**Human HEK293T lysate proteins captured by the SNX17 C-terminal peptide versus its L470G mutant**

SNX17 is a sorting nexin that returns transmembrane cargo such as integrins and lipoprotein receptors from endosomes to the cell surface, working with the multi-subunit Commander complex. Commander is built from the Retriever subcomplex (VPS35L, VPS26C, VPS29) and the CCC subcomplex (CCDC22, CCDC93 and COMMD proteins). Biotinylated 14-residue peptides from the SNX17 C-terminus were bound to streptavidin resin and incubated with digitonin lysate of HEK293T cells. The control peptide has its final leucine changed to glycine, which disrupts the C-terminal PDZ-binding motif.

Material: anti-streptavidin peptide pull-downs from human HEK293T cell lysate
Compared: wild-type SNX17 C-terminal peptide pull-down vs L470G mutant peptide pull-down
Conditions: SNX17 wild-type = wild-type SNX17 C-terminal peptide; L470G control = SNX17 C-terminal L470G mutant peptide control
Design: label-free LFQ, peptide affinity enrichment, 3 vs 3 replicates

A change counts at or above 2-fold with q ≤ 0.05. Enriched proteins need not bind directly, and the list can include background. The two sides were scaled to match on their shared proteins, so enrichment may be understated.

Of 1337 proteins compared, 18 were enriched.

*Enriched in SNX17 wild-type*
{"gene_name": "PDLIM1", "protein_name": "PDZ and LIM domain protein 1", "factor": "190-fold", "same_direction_in": "3/3"}
{"gene_name": "VPS35L", "protein_name": "VPS35 endosomal protein-sorting factor-like", "factor": "84-fold", "same_direction_in": "3/3"}
{"gene_name": "CCDC22", "protein_name": "Coiled-coil domain-containing protein 22", "factor": "19-fold", "same_direction_in": "3/3"}
{"gene_name": "COMMD1", "protein_name": "COMM domain-containing protein 1", "factor": "16-fold", "same_direction_in": "3/3"}
{"gene_name": "VPS29", "protein_name": "Vacuolar protein sorting-associated protein 29", "factor": "12-fold", "same_direction_in": "3/3"}
{"gene_name": "COMMD3", "protein_name": "COMM domain-containing protein 3", "factor": "10-fold", "same_direction_in": "3/3"}
{"gene_name": "NHERF2", "protein_name": "Na(+)/H(+) exchange regulatory cofactor NHE-RF2", "factor": "6.8-fold", "same_direction_in": "3/3"}
{"gene_name": "COMMD4", "protein_name": "COMM domain-containing protein 4", "factor": "5.7-fold", "same_direction_in": "3/3"}
{"gene_name": "COMMD2", "protein_name": "COMM domain-containing protein 2", "factor": "5.6-fold", "same_direction_in": "3/3"}
{"gene_name": "COMMD9", "protein_name": "COMM domain-containing protein 9", "factor": "5.1-fold", "same_direction_in": "3/3"}
{"gene_name": "PDLIM7", "protein_name": "PDZ and LIM domain protein 7", "factor": "4.5-fold", "same_direction_in": "3/3"}
{"gene_name": "GABARAP/GABARAPL1", "protein_name": "Gamma-aminobutyric acid receptor-associated protein", "factor": "2.1-fold", "same_direction_in": "3/3"}

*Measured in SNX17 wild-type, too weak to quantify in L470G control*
{"gene": "VPS26C", "protein_name": "Vacuolar protein sorting-associated protein 26C", "replicates_detected": "3/3"}
{"gene": "COMMD10", "protein_name": "COMM domain-containing protein 10", "replicates_detected": "3/3"}
{"gene": "CCDC93", "protein_name": "Coiled-coil domain-containing protein 93", "replicates_detected": "3/3"}
{"gene": "COMMD7", "protein_name": "COMM domain-containing protein 7", "replicates_detected": "3/3"}
{"gene": "PDLIM4", "protein_name": "PDZ and LIM domain protein 4", "replicates_detected": "3/3"}
{"gene": "TBCE", "protein_name": "Tubulin-specific chaperone E", "replicates_detected": "3/3"}

Most of the proteins favouring the wild-type peptide fall into two groups. The first is the Commander machinery: Retriever subunits VPS35L, VPS26C and VPS29, CCC subunits CCDC22 and CCDC93, and several COMMD proteins. The second is PDZ-domain proteins, mainly the PDZ and LIM family members PDLIM1, PDLIM4 and PDLIM7, plus NHERF2; because the control differs only at the last residue, proteins that bind both peptides equally do not stand out here.